== Tnpo1 Transportin-1, Rattus norvegicus ==

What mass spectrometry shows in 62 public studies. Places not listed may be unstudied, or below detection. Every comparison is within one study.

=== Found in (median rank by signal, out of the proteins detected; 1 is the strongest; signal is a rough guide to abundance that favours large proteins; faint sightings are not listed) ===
* NR8383 cells; rank 450 of 6000 (1 study)
* heart primordium; rank 600 of 7200 (1 study)
* astrocytes; rank 510 of 3700 (1 study)
* INS-1E cells; rank 730 of 6300 (2 studies, 630 to 830)
* neurointermediate lobe of pituitary; rank 800 of 7400 (2 studies, 520 to 1100)
* primitive heart tube; rank 800 of 7100 (1 study)
* cardiac fibroblasts; rank 560 of 2800 (1 study)
* cultured neuronal cells; rank 860 of 6300 (1 study)
* INS-1 cells; rank 920 of 5000 (1 study)
* cardiomyocyte-neuron co-culture; rank 680 of 2500 (1 study)
* prostate; rank 880 of 3900 (1 study)
* RCS cells; rank 830 of 3400 (1 study)
* PC12 cells; rank 900 of 3700 (2 studies, 660 to 1100)
* nucleus accumbens; rank 1300 of 5900 (2 studies, 710 to 1900)
* lung; rank 1500 of 7600 (2 studies)
* left atrium; rank 1300 of 5600 (1 study)
* ovary; rank 880 of 2400 (1 study)
* biotube graft; rank 720 of 1600 (1 study)
* spinal cord; rank 1600 of 6700 (2 studies, 610 to 2600)
* right atrium; rank 1500 of 5700 (1 study)
* R28 cells; rank 1300 of 4200 (1 study)
* left ventricle; rank 1500 of 5400 (1 study)
* oligodendrocyte precursor cells; rank 1300 of 3400 (1 study)
* cerebellar white matter; rank 1500 of 4900 (1 study)
* right ventricle; rank 1600 of 5300 (1 study)
* testis; rank 1500 of 4400 (2 studies, 1400 to 1600)
* cerebellum molecular layer; rank 1600 of 5100 (1 study)
* cardiomyocytes; rank 1500 of 4000 (3 studies, 660 to 1800)
* kidney; rank 2100 of 7300 (3 studies, 1600 to 2100)
* hippocampus; rank 2100 of 6800 (4 studies, 1400 to 3900)
* blood; rank 940 of 1400 (1 study)
* frontal cortex; rank 2200 of 6700 (1 study)
* trigeminal ganglion; rank 1800 of 4800 (1 study)
* heart left ventricle; rank 1600 of 3300 (4 studies, 1500 to 1900)
* liver; rank 1800 of 3900 (6 studies, 1400 to 2900)
* bone marrow mesenchymal stromal cells; rank 2500 of 7300 (1 study)
* atrial cardiomyocytes; rank 1900 of 4400 (1 study)
* colon; rank 1200 of 1800 (1 study)
* heart; rank 2000 of 4600 (5 studies, 1300 to 2200)
* cortical neurons; rank 2200 of 4700 (1 study)
* cerebral cortex; rank 2000 of 3900 (1 study)
* glomerulus; rank 2800 of 6200 (1 study)
* kidney tubules; rank 2800 of 5900 (1 study)
* thymus; rank 2300 of 3800 (1 study)
* skeletal muscle; rank 2300 of 3400 (1 study)
* medial prefrontal cortex; rank 2600 of 4500 (1 study)
* submandibular gland; rank 3200 of 4700 (1 study)

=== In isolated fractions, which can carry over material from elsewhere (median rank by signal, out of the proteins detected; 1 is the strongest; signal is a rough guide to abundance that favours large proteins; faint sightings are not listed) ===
* INS-1E cells, nucleus; rank 440 of 9300 (1 study)
* liver, microsomes; rank 430 of 5400 (1 study)
* INS-1E cells, membranes; rank 900 of 9300 (1 study)
* INS-1E cells, cytoplasm; rank 870 of 6800 (1 study)
* L6 myoblasts, membranes; rank 1000 of 6200 (1 study)

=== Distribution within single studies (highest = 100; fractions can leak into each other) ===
* testis 100, lung 89, kidney 62, skeletal muscle 42
* fractions of INS-1E cells: nucleus 100, cytoplasm 36, whole 29, membranes 26

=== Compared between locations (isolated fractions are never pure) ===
* defect callus with scaffold vs contralateral bone, diabetic rats, 21 days — femoral bone tissue of rats — 1.6× lower (n=4)
* nucleus vs total lysate — Rattus norvegicus INS-1E cells — 3.2× higher (n=3)
* testis vs kidney — Rattus norvegicus — 1.7× higher (n=4)